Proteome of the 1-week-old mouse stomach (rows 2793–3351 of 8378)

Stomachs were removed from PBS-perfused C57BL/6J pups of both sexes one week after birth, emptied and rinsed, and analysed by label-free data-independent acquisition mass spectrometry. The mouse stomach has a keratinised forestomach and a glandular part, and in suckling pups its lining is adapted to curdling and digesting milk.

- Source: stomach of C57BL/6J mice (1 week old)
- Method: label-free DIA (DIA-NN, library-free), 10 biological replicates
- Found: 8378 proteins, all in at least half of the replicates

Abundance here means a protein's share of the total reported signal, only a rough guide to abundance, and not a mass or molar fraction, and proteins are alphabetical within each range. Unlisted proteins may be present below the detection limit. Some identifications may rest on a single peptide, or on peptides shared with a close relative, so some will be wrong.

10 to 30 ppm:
gene_name,protein
Aars2,"Alanine--tRNA ligase, mitochondrial"
Aarsd1,Alanyl-tRNA editing protein Aarsd1
Abca12,Glucosylceramide transporter ABCA12
Abhd12,Lysophosphatidylserine lipase ABHD12
Abhd6,Monoacylglycerol lipase ABHD6
Ablim1,Actin-binding LIM protein 1
Acaca,Acetyl-CoA carboxylase 1
Acad11,Acyl-CoA dehydrogenase family member 11
Acsl3,Fatty acid CoA ligase Acsl3
Acsl5,Long-chain-fatty-acid--CoA ligase 5
Actr10,Actin-related protein 10
Adar,Double-stranded RNA-specific adenosine deaminase
Adh7,All-trans-retinol dehydrogenase [NAD(+)] ADH7
Ado,2-aminoethanethiol dioxygenase
Adpgk,ADP-dependent glucokinase
Adprs,ADP-ribosylhydrolase ARH3
Aga,N(4)-(beta-N-acetylglucosaminyl)-L-asparaginase
Agfg1,Arf-GAP domain and FG repeat-containing protein 1
Aif1,Allograft inflammatory factor 1
Akr1c14,3-alpha-hydroxysteroid dehydrogenase type 1
Alox12,Polyunsaturated fatty acid lipoxygenase ALOX12
Ambp,Protein AMBP
Ampd2,AMP deaminase 2
Anapc1,Anaphase-promoting complex subunit 1
Anapc13,Anaphase-promoting complex subunit 13
Ankrd17,Ankyrin repeat domain-containing protein 17
Arfgef1,Brefeldin A-inhibited guanine nucleotide-exchange protein 1
Arhgap17,Rho GTPase-activating protein 17
Arhgap21,Rho GTPase-activating protein 21
Arhgef2,Rho guanine nucleotide exchange factor 2
Arid1a,AT-rich interactive domain-containing protein 1A
Arl2,ADP-ribosylation factor-like protein 2
Arrb1,Beta-arrestin-1
As3mt,Arsenite methyltransferase
Asb6,Ankyrin repeat and SOCS box protein 6
Atg7,Ubiquitin-like modifier-activating enzyme ATG7
Atp6v1g1,V-type proton ATPase subunit G 1
Atp9a,Probable phospholipid-transporting ATPase IIA
Atrx,Transcriptional regulator ATRX
Atxn7l3b,Ataxin-7-like protein 3B
B4galt1,"Beta-1,4-galactosyltransferase 1"
Bacc1,BPTF-associated chromatin complex component 1
Baiap2,BAR/IMD domain-containing adapter protein 2
Baiap2l1,BAR/IMD domain-containing adapter protein 2-like 1
Bckdhb,"2-oxoisovalerate dehydrogenase subunit beta, mitochondrial"
Bcl2l13,Bcl-2-like protein 13
Bend7,BEN domain-containing protein 7
Bicd2,Protein bicaudal D homolog 2
Bpgm,Bisphosphoglycerate mutase
Bpnt2,"Golgi-resident adenosine 3',5'-bisphosphate 3'-phosphatase"
Brd4,Bromodomain-containing protein 4
Brox,BRO1 domain-containing protein BROX
Bsn,Protein bassoon
Btn1a1,Butyrophilin subfamily 1 member A1
Bud31,Protein BUD31 homolog
C4b,Complement C4-B
Ca13,Carbonic anhydrase 13
Cadm1,Cell adhesion molecule 1
Carm1,Histone-arginine methyltransferase CARM1
Casp7,Caspase-7
Cbfb,Core-binding factor subunit beta
Ccdc124,Coiled-coil domain-containing protein 124
Ccdc43,Coiled-coil domain-containing protein 43
Cd2bp2,CD2 antigen cytoplasmic tail-binding protein 2
Cd47,Leukocyte surface antigen CD47
Cdc16,Cell division cycle protein 16 homolog
Cdc26,Anaphase-promoting complex subunit CDC26
Cdc42bpa,Serine/threonine-protein kinase MRCK alpha
Cdh11,Cadherin-11
Cdh13,Cadherin-13
Cdk1,Cyclin-dependent kinase 1
Cdk5rap3,CDK5 regulatory subunit-associated protein 3
Cds2,Phosphatidate cytidylyltransferase 2
Cherp,Calcium homeostasis endoplasmic reticulum protein
Chl1,Neural cell adhesion molecule L1-like protein
Chmp5,Charged multivesicular body protein 5
Chrne,Acetylcholine receptor subunit epsilon
Clasp1,CLIP-associating protein 1
Clip1,CAP-Gly domain-containing linker protein 1
Clpx,"ATP-dependent clpX-like chaperone, mitochondrial"
Cmbl,Carboxymethylenebutenolidase homolog
Cmtr1,Cap-specific mRNA (nucleoside-2'-O-)-methyltransferase 1
Cnot1,CCR4-NOT transcription complex subunit 1
Cnpy3,Protein canopy homolog 3
Cobll1,Cordon-bleu protein-like 1
Cog6,Conserved oligomeric Golgi complex subunit 6
Cog7,Conserved oligomeric Golgi complex subunit 7
Col4a6,"Collagen, type IV, alpha 6"
Col5a1,Collagen alpha-1(V) chain
Colec12,Collectin-12
Commd3,COMM domain-containing protein 3
Comtd1,Catechol O-methyltransferase domain-containing protein 1
Coq7,"NADPH-dependent 3-demethoxyubiquinone 3-hydroxylase, mitochondrial"
Coro7,Coronin-7
Cp,Ceruloplasmin
Cpe,Carboxypeptidase E
Crat,Carnitine O-acetyltransferase
Crmp1,Dihydropyrimidinase-related protein 1
Cryz,Quinone oxidoreductase
Csnk1d,Casein kinase I isoform delta
Csnk2a2,Casein kinase II subunit alpha'
Cst6,Cystatin E/M
Cstdc5,Cystatin domain-containing 5
Cstf3,Cleavage stimulation factor subunit 3
Cthrc1,Collagen triple helix repeat-containing protein 1
Ctnna2,Catenin alpha-2
Ctps2,CTP synthase 2
Ctsl,Procathepsin L
Cul2,Cullin-2
Cwc15,Spliceosome-associated protein CWC15 homolog
Cyb5r1,NADH-cytochrome b5 reductase 1
Cybc1,Cytochrome b-245 chaperone 1
Cyp20a1,Cytochrome P450 20A1
Cyp3a13,Cytochrome P450 3A13
Dcaf7,DDB1- and CUL4-associated factor 7
Dcaf8,DDB1- and CUL4-associated factor 8
Dctn4,Dynactin subunit 4
Dctn5,Dynactin subunit 5
Ddx56,Probable ATP-dependent RNA helicase DDX56
Degs1,Sphingolipid delta(4)-desaturase DES1
Dhcr24,Delta(24)-sterol reductase
Dhcr7,7-dehydrocholesterol reductase
Diaph1,Protein diaphanous homolog 1
Dis3,Exosome complex exonuclease RRP44
Dmbt1,Scavenger receptor cysteine-rich domain-containing protein DMBT1
Dmpk,Myotonin-protein kinase
Dnajc1,DnaJ homolog subfamily C member 1
Dnajc13,DnaJ heat shock protein family (Hsp40) member C13
Duox2,NAD(P)H oxidase (H(2)O(2)-forming)
Dusp3,Dual specificity protein phosphatase 3
Dynlt1,Dynein light chain Tctex-type 1
Dynlt3,Dynein light chain Tctex-type 3
Dysf,Dysferlin
Eef1e1,Eukaryotic translation elongation factor 1 epsilon-1
Eef2k,Eukaryotic elongation factor 2 kinase
Eefsec,Selenocysteine-specific elongation factor
Efemp1,EGF-containing fibulin-like extracellular matrix protein 1
Ehbp1l1,EH domain-binding protein 1-like protein 1
Eif2b5,Translation initiation factor eIF2B subunit epsilon
Elp1,Elongator complex protein 1
Elp2,Elongator complex protein 2
Emb,Embigin
Emc4,ER membrane protein complex subunit 4
Emc6,ER membrane protein complex subunit 6
Endog,"Endonuclease G, mitochondrial"
Engase,Cytosolic endo-beta-N-acetylglucosaminidase
Enoph1,Enolase-phosphatase E1
Epb41,Protein 4.1
Epb41l1,Band 4.1-like protein 1
Epb41l3,Band 4.1-like protein 3
Epdr1,Mammalian ependymin-related protein 1
Epn1,Epsin-1
Eps15,Epidermal growth factor receptor substrate 15
Erp27,Endoplasmic reticulum resident protein 27
Esrp1,Epithelial splicing regulatory protein 1
Exoc2,Exocyst complex component 2
Exoc7,Exocyst complex component 7
Exoc8,Exocyst complex component 8
Fadd,FAS-associated death domain protein
Fads1,Acyl-CoA (8-3)-desaturase
Fahd2a,"Oxaloacetate tautomerase Fahd2a, mitochondrial"
Fam114a1,Protein Noxp20
Fam234a,Protein FAM234A
Fam3b,Protein FAM3B
Fcgrt,IgG receptor FcRn large subunit p51
Fech,"Ferrochelatase, mitochondrial"
Filip1l,Filamin A-interacting protein 1-like
Fkbp15,FK506-binding protein 15
Fkbp7,Peptidyl-prolyl cis-trans isomerase FKBP7
Flot2,Flotillin-2
Fmo5,Flavin-containing monooxygenase 5
Fnbp1,Formin-binding protein 1
Fndc3b,Fibronectin type III domain-containing protein 3B
Frg1,Protein FRG1
Frk,Tyrosine-protein kinase FRK
FRRS1,Ferric-chelate reductase 1
Fstl1,Follistatin-related protein 1
Fto,Alpha-ketoglutarate-dependent dioxygenase FTO
Gak,Cyclin-G-associated kinase
Galnt4,Polypeptide N-acetylgalactosaminyltransferase 4
Galnt7,N-acetylgalactosaminyltransferase 7
Gapvd1,GTPase-activating protein and VPS9 domain-containing protein 1
Gatad2a,Transcriptional repressor p66 alpha
Gatad2b,Transcriptional repressor p66-beta
Gbe1,"1,4-alpha-glucan-branching enzyme"
Gbf1,Golgi-specific brefeldin A-resistance guanine nucleotide exchange factor 1
Gclc,Glutamate--cysteine ligase catalytic subunit
Gdpd3,Lysophospholipase D GDPD3
Get4,Golgi to ER traffic protein 4 homolog
Gfm1,"Elongation factor G, mitochondrial"
Ghitm,Growth hormone-inducible transmembrane protein
Gm28269,Predicted gene 28269
Gmip,GEM-interacting protein
Gmpr2,GMP reductase 2
Gnai1,Guanine nucleotide-binding protein G(i) subunit alpha-1
Gnl1,Guanine nucleotide-binding protein-like 1
Gnpnat1,Glucosamine 6-phosphate N-acetyltransferase
Golm1,Golgi membrane protein 1
Golph3,Golgi phosphoprotein 3
Golt1b,Vesicle transport protein GOT1B
Gpc1,Glypican-1
Gpc4,Glypican-4
Gpc6,Glypican-6
Gpt2,Alanine aminotransferase 2
Grap2,GRB2-related adaptor protein 2
Gstm4,Glutathione S-transferase Mu 4
Gtf2f2,General transcription factor IIF subunit 2
Gtpbp1,GTP-binding protein 1
Gulp1,PTB domain-containing engulfment adapter protein 1
H2-Oa,H2-O alpha
Hat1,Histone acetyltransferase type B catalytic subunit
Hccs,Holocytochrome c-type synthase
Hdgfl3,Hepatoma-derived growth factor-related protein 3
Hebp1,Heme-binding protein 1
Hectd1,E3 ubiquitin-protein ligase HECTD1
Hid1,Protein HID1
Higd1a,"HIG1 domain family member 1A, mitochondrial"
Hmcn2,Hemicentin-2
Hook3,Protein Hook homolog 3
Hs1bp3,HCLS1-binding protein 3
Hsd17b2,Estradiol 17-beta-dehydrogenase 2
Hspa13,Heat shock 70 kDa protein 13
Hspa14,Heat shock 70 kDa protein 14
Htatsf1,17S U2 SnRNP complex component HTATSF1
Htt,Huntingtin
Ica1,Islet cell autoantigen 1
Ifi35,Interferon-induced 35 kDa protein homolog
Ifitm2,Interferon-induced transmembrane protein 2
Ift56,Intraflagellar transport protein 56
Ighg3,Immunoglobulin heavy constant gamma 3
Impdh1,Inosine-5'-monophosphate dehydrogenase 1
Ints3,Integrator complex subunit 3
Ipo9,Importin-9
Itga2,Integrin alpha-2
Itga8,Integrin alpha-8
Itih2,Inter-alpha-trypsin inhibitor heavy chain H2
Ivl,Involucrin
Jpt1,Jupiter microtubule associated homolog 1
Kcnc2,Voltage-gated potassium channel KCNC2
Kctd11,BTB/POZ domain-containing protein KCTD11
Kdsr,3-ketodihydrosphingosine reductase
Kgd4,Alpha-ketoglutarate dehydrogenase component 4
Kif19,Kinesin-like protein KIF19
Kif1b,Kinesin-like protein KIF1B
Klc2,Kinesin light chain 2
Kpna1,Importin subunit alpha-5
Krt76,"Keratin, type II cytoskeletal 2 oral"
Lactb2,Endoribonuclease LACTB2
Lamtor1,Ragulator complex protein LAMTOR1
Lamtor3,Ragulator complex protein LAMTOR3
Lamtor4,Ragulator complex protein LAMTOR4
Lancl2,LanC-like protein 2
Lclat1,Lysocardiolipin acyltransferase 1
Lcmt1,Leucine carboxyl methyltransferase 1
Ldah,Lipid droplet-associated hydrolase
Limd1,LIM domain-containing protein 1
Lipa,Lysosomal acid lipase/cholesteryl ester hydrolase
Llgl2,LLGL scribble cell polarity complex component 2
Lrba,Lipopolysaccharide-responsive and beige-like anchor protein
Lrrc40,Leucine-rich repeat-containing protein 40
Lrrfip1,Leucine-rich repeat flightless-interacting protein 1
Lsm2,U6 snRNA-associated Sm-like protein LSm2
Lyrm4,LYR motif-containing protein 4
Macrod1,ADP-ribose glycohydrolase MACROD1
Mad2l1,Mitotic spindle assembly checkpoint protein MAD2A
Maged2,MAGE family member D2
Map1s,Microtubule-associated protein 1S
Map2k3,Dual specificity mitogen-activated protein kinase kinase 3
Map2k4,Dual specificity mitogen-activated protein kinase kinase 4
Map2k6,Dual specificity mitogen-activated protein kinase kinase 6
Map7d1,MAP7 domain-containing protein 1
Mapk6,Mitogen-activated protein kinase 6
Mapre3,Microtubule-associated protein RP/EB family member 3
Mark2,Serine/threonine-protein kinase MARK2
Marveld1,MARVEL domain-containing protein 1
Mavs,Mitochondrial antiviral-signaling protein
Mbd3,Methyl-CpG-binding domain protein 3
Meis1,Homeobox protein Meis1
Mia2,Melanoma inhibitory activity protein 2
Mia3,Transport and Golgi organization protein 1 homolog
Mix23,Protein MIX23
Mki67,Proliferation marker protein Ki-67
Mpi,Mannose-6-phosphate isomerase
Mpp1,55 kDa erythrocyte membrane protein
Mrpl13,Large ribosomal subunit protein uL13m
Mrpl17,Large ribosomal subunit protein bL17m
Mrpl21,Large ribosomal subunit protein bL21m
Mrpl45,Large ribosomal subunit protein mL45
Mrpl47,Large ribosomal subunit protein uL29m
Mrpl50,Large ribosomal subunit protein mL50
Mrps22,Small ribosomal subunit protein mS22
Mrps27,Small ribosomal subunit protein mS27
Mrps28,Small ribosomal subunit protein bS1m
Mrps5,Small ribosomal subunit protein uS5m
Mrps9,Small ribosomal subunit protein uS9m
Mrrf,"Ribosome-recycling factor, mitochondrial"
Mrto4,mRNA turnover protein 4 homolog
Msh6,DNA mismatch repair protein Msh6
Msi2,RNA-binding protein Musashi homolog 2
mt-Co3,Cytochrome c oxidase subunit 3
Mta1,Metastasis-associated protein MTA1
Mtnd5,NADH-ubiquinone oxidoreductase chain 5
Muc1,Mucin-1
Myo15a,Unconventional myosin-XV
Naa10,N-alpha-acetyltransferase 10
Naa25,"N-alpha-acetyltransferase 25, NatB auxiliary subunit"
Naa50,N-alpha-acetyltransferase 50
Naprt,Nicotinate phosphoribosyltransferase
Ncbp1,Nuclear cap-binding protein subunit 1
Ncbp2,Nuclear cap-binding protein subunit 2
Ncoa5,Nuclear receptor coactivator 5
Ndrg3,Protein NDRG3
Ndufa4l2,NADH dehydrogenase [ubiquinone] 1 alpha subcomplex subunit 4-like 2
Necap1,Adaptin ear-binding coat-associated protein 1
Nefm,Neurofilament medium polypeptide
Nfs1,Cysteine desulfurase
Ngb,Neuroglobin
Nhlrc3,NHL repeat-containing protein 3
Nhp2,H/ACA ribonucleoprotein complex subunit 2
Nln,"Neurolysin, mitochondrial"
Nop16,Nucleolar protein 16
Npnt,Nephronectin
Nr2f2,COUP transcription factor 2
Nras,GTPase NRas
Nrp2,Neuropilin-2
Nt5dc2,5'-nucleotidase domain-containing 2
Nub1,NEDD8 ultimate buster 1
Nudcd1,NudC domain-containing protein 1
Nudt16,U8 snoRNA-decapping enzyme
Nudt2,Bis(5'-nucleosyl)-tetraphosphatase [asymmetrical]
Nup107,Nuclear pore complex protein Nup107
Nup153,Nuclear pore complex protein Nup153
Nup160,Nuclear pore complex protein Nup160
Nup214,Nuclear pore complex protein Nup214
Nup50,Nuclear pore complex protein Nup50
Nup54,Nuclear pore complex protein Nup54
Nup62,Nuclear pore glycoprotein p62
Nxt1,NTF2-related export protein 1
Oga,Protein O-GlcNAcase
Ogdhl,Oxoglutarate dehydrogenase (succinyl-transferring)
Opa3,Optic atrophy 3 protein homolog
Oplah,5-oxoprolinase
Or12e10,Olfactory receptor
Osbpl9,Oxysterol-binding protein-related protein 9
Oxa1l,Mitochondrial inner membrane protein OXA1L
Pacsin3,Protein kinase C and casein kinase II substrate protein 3
Pak3,Serine/threonine-protein kinase PAK 3
Parn,Poly(A)-specific ribonuclease PARN
Parpbp,PCNA-interacting partner
Pbrm1,Protein polybromo-1
Pbx1,Pre-B-cell leukemia transcription factor 1
Pbxip1,Pre-B-cell leukemia transcription factor-interacting protein 1
Pcsk1n,ProSAAS
Pcyox1l,Prenylcysteine oxidase 1-like
Pde12,"2',5'-phosphodiesterase 12"
Pdlim2,PDZ and LIM domain protein 2
Pds5a,Sister chromatid cohesion protein PDS5 homolog A
Pdxk,Pyridoxal kinase
Pecam1,Platelet endothelial cell adhesion molecule
Pgam5,"Serine/threonine-protein phosphatase PGAM5, mitochondrial"
Pigk,GPI-anchor transamidase
Pin4,Peptidyl-prolyl cis-trans isomerase NIMA-interacting 4
Pip4k2c,Phosphatidylinositol 5-phosphate 4-kinase type-2 gamma
Plekho2,Pleckstrin homology domain-containing family O member 2
Plg,Plasminogen
Plod2,"Procollagen-lysine,2-oxoglutarate 5-dioxygenase 2"
Plpp1,Phospholipid phosphatase 1
Plrg1,Pleiotropic regulator 1
Plvap,Plasmalemma vesicle-associated protein
Pml,Protein PML
Pofut1,GDP-fucose protein O-fucosyltransferase 1
Poldip2,Polymerase delta-interacting protein 2
Polr2a,DNA-directed RNA polymerase II subunit RPB1
Polr2c,DNA-directed RNA polymerase II subunit RPB3
Ppig,Peptidyl-prolyl cis-trans isomerase G
Ppox,Protoporphyrinogen oxidase
Ppp1r2,Protein phosphatase inhibitor 2
Ppp1r9b,Neurabin-2
Ppp2r5a,Serine/threonine-protein phosphatase 2A 56 kDa regulatory subunit alpha isoform
Ppp2r5e,Serine/threonine-protein phosphatase 2A 56 kDa regulatory subunit epsilon isoform
Ppp5c,Serine/threonine-protein phosphatase 5
Ppt1,Palmitoyl-protein thioesterase 1
Prkag1,5'-AMP-activated protein kinase subunit gamma-1
Prkca,Protein kinase C alpha type
Prkcb,Protein kinase C beta type
Prorsd1,Prolyl-tRNA synthetase associated domain-containing protein 1
Prpf38a,Pre-mRNA-splicing factor 38A
Prpf4,U4/U6 small nuclear ribonucleoprotein Prp4
Prpsap1,Phosphoribosyl pyrophosphate synthase-associated protein 1
Prrt2,Proline-rich transmembrane protein 2
Prune1,Exopolyphosphatase PRUNE1
Psph,Phosphoserine phosphatase
Ptcd3,Small ribosomal subunit protein mS39
Ptpn13,Tyrosine-protein phosphatase non-receptor type 13
Ptpn23,Tyrosine-protein phosphatase non-receptor type 23
Ptpra,Receptor-type tyrosine-protein phosphatase alpha
Ptprf,Receptor-type tyrosine-protein phosphatase F
Ptrh2,"Peptidyl-tRNA hydrolase 2, mitochondrial"
Pum1,Pumilio homolog 1
Pxn,Paxillin
Pym1,Partner of Y14 and mago
Q6PIU9,Uncharacterized protein FLJ45252 homolog
Q8C3W1,Uncharacterized protein C1orf198 homolog
Rabgap1,Rab GTPase-activating protein 1
Rabggta,Geranylgeranyl transferase type-2 subunit alpha
Rad23a,UV excision repair protein RAD23 homolog A
Rala,Ras-related protein Ral-A
Rbm10,RNA-binding protein 10
Rbm4,RNA-binding protein 4
Rbm47,RNA-binding protein 47
Rbms1,"RNA-binding motif, single-stranded-interacting protein 1"
Rbp4,Retinol-binding protein 4
Rela,Transcription factor p65
Retsat,"All-trans-retinol 13,14-reductase"
Rfc2,Replication factor C subunit 2
Rhob,Rho-related GTP-binding protein RhoB
Rimoc1,RAB7A-interacting MON1-CCZ1 complex subunit 1
Rmdn1,Regulator of microtubule dynamics protein 1
Rnaset2a/Rnaset2b,Ribonuclease T2-A
Rnf213,E3 ubiquitin-protein ligase RNF213
RO60,RNA-binding protein Ro60
Rock1,Rho-associated protein kinase 1
Ror2,Tyrosine-protein kinase transmembrane receptor ROR2
Rpa3,Replication protein A 14 kDa subunit
Rpe,Ribulose-phosphate 3-epimerase
Rpia,Ribose-5-phosphate isomerase
Rps6kb1,Ribosomal protein S6 kinase beta-1
Rraga,Ras-related GTP-binding protein A
Rsl1d1,Ribosomal L1 domain-containing protein 1
Sanbr,SANT and BTB domain regulator of class switch recombination
Sarg,Specifically androgen-regulated gene protein
Sart1,U4/U6.U5 tri-snRNP-associated protein 1
Scaf8,SR-related and CTD-associated factor 8
Scamp2,Secretory carrier-associated membrane protein 2
Scamp4,Secretory carrier-associated membrane protein 4
Sco1,"Protein SCO1 homolog, mitochondrial"
Sdr9c7,Short-chain dehydrogenase/reductase family 9C member 7
Sec11c,Signal peptidase complex catalytic subunit SEC11C
Sec16a,Protein transport protein Sec16A
Sec24a,Protein transport protein Sec24A
Sec63,Translocation protein SEC63 homolog
Sephs2,"Selenide, water dikinase 2"
Serf2,Small EDRK-rich factor 2
Serpina12,Serpin A12
Serpinb2,"Plasminogen activator inhibitor 2, macrophage"
Serpinb6d,OTTMUSG00000000712 protein
Serping1,Plasma protease C1 inhibitor
Setd3,Actin-histidine N-methyltransferase
Sf3b4,Splicing factor 3B subunit 4
Sgcd,Delta-sarcoglycan
Sgpp1,Sphingosine-1-phosphate phosphatase 1
Sh3bp1,SH3 domain-binding protein 1
Sh3pxd2b,SH3 and PX domain-containing protein 2B
Shq1,Protein SHQ1 homolog
Sin3a,Paired amphipathic helix protein Sin3a
Sirt2,NAD-dependent protein deacetylase sirtuin-2
Skt,Sickle tail protein
Slc12a1,Solute carrier family 12 member 1
Slc12a7,Solute carrier family 12 member 7
Slc14a2,Urea transporter 2
Slc25a27,Mitochondrial uncoupling protein 4
Slc29a1,Equilibrative nucleoside transporter 1
Slc30a7,Zinc transporter 7
Slc9c1,Solute carrier family 9 member C1
Slfn5,Schlafen family member 5
Smad4,Mothers against decapentaplegic homolog 4
Smap2,Stromal membrane-associated protein 2
Smarca2,SWI/SNF-related matrix-associated actin-dependent regulator of chromatin subfamily A member 2
Smarcc1,SWI/SNF complex subunit SMARCC1
Smc4,Structural maintenance of chromosomes protein 4
Sms,Spermine synthase
Snf8,Vacuolar-sorting protein SNF8
Snx27,Sorting nexin-27
Sort1,Sortilin
Spag9,C-Jun-amino-terminal kinase-interacting protein 4
Sparcl1,SPARC-like protein 1
Sptlc2,Serine palmitoyltransferase 2
Sra1,Steroid receptor RNA activator 1
Ssu72,RNA polymerase II subunit A C-terminal domain phosphatase SSU72
Stat1,Signal transducer and activator of transcription 1
Stk16,Serine/threonine-protein kinase 16
Stk3,Serine/threonine-protein kinase 3
Stk38,Serine/threonine-protein kinase 38
Strn4,Striatin-4
Stx6,Syntaxin-6
Stxbp2,Syntaxin-binding protein 2
Stxbp3,Syntaxin-binding protein 3
Supt5h,Transcription elongation factor SPT5
Swap70,Switch-associated protein 70
Syn2,Synapsin-2
Syne1,Nesprin-1
Syngr1,Synaptogyrin-1
Syngr3,Synaptogyrin-3
Synj2bp,Synaptojanin-2-binding protein
Syvn1,E3 ubiquitin-protein ligase synoviolin
Taco1,Translational activator of cytochrome c oxidase 1
Tacstd2,Tumor-associated calcium signal transducer 2
Tars3,"Threonine--tRNA ligase 2, cytoplasmic"
Tbc1d10b,TBC1 domain family member 10B
Tbl1x,F-box-like/WD repeat-containing protein TBL1X
Tcof1,Treacle protein
Tesl1,Testin
Thbs3,Thrombospondin-3
Thoc1,THO complex subunit 1
Thoc2,THO complex subunit 2
Thoc3,THO complex subunit 3
Tkfc,Triokinase/FMN cyclase
Tle3,Transducin-like enhancer protein 3
Tmem11,"Transmembrane protein 11, mitochondrial"
Tmem119,Transmembrane protein 119
Tmem123,Porimin
Tmem258,Dolichyl-diphosphooligosaccharide--protein glycosyltransferase subunit TMEM258
Tmem9b,Transmembrane protein 9B
Tmprss7,Transmembrane protease serine 7
Tmt1b,Thiol S-methyltransferase TMT1B
Tnpo3,Transportin-3
Tns3,Tensin-3
Tomm6,Mitochondrial import receptor subunit TOM6 homolog
Tomm7,Mitochondrial import receptor subunit TOM7 homolog
Tppp,Tubulin polymerization-promoting protein
Tprkb,EKC/KEOPS complex subunit Tprkb
Trappc5,Trafficking protein particle complex subunit 5
Trim23,E3 ubiquitin-protein ligase TRIM23
Trip12,E3 ubiquitin-protein ligase TRIP12
Tsc22d3,TSC22 domain family protein 3
Tsnax,Translin-associated protein X
Tsr2,Pre-rRNA-processing protein TSR2 homolog
Ttc1,Tetratricopeptide repeat protein 1
Tusc3,Dolichyl-diphosphooligosaccharide--protein glycosyltransferase subunit TUSC3
Ube2e3,Ubiquitin-conjugating enzyme E2 E3
Ufsp2,Ufm1-specific protease 2
Upp1,Uridine phosphorylase 1
Uqcc2,Ubiquinol-cytochrome c reductase complex assembly factor 2
Uqcr11,Cytochrome b-c1 complex subunit 10
Usp39,Ubiquitin carboxyl-terminal hydrolase 39
Vipr2,Vasoactive intestinal polypeptide receptor 2
Vmp1,Vacuole membrane protein 1
Vps28,Vacuolar protein sorting-associated protein 28 homolog
Vps36,Vacuolar protein-sorting-associated protein 36
Vps4a,Vacuolar protein sorting-associated protein 4A
Vrk1,Serine/threonine-protein kinase VRK1
Vsig1,V-set and immunoglobulin domain-containing protein 1
Vsig2,V-set and immunoglobulin domain-containing protein 2
Vti1b,Vesicle transport through interaction with t-SNAREs homolog 1B
Wasl,Actin nucleation-promoting factor WASL
Wdr18,WD repeat-containing protein 18
Wdr5,WD repeat-containing protein 5
Wnk1,Serine/threonine-protein kinase WNK1
Xpo7,Exportin-7
Xrcc1,DNA repair protein XRCC1
Xrcc6,X-ray repair cross-complementing protein 6
Yipf4,Protein YIPF4
Ythdf3,YTH domain-containing family protein 3
Zc2hc1c,Zinc finger C2HC domain-containing protein 1C
Zc3h15,Zinc finger CCCH domain-containing protein 15
Zfhx4,Zinc finger homeobox protein 4
Zkscan1,Zinc finger protein with KRAB and SCAN domains 1
Zkscan3,Zinc finger protein with KRAB and SCAN domains 3
Znrd2,Protein ZNRD2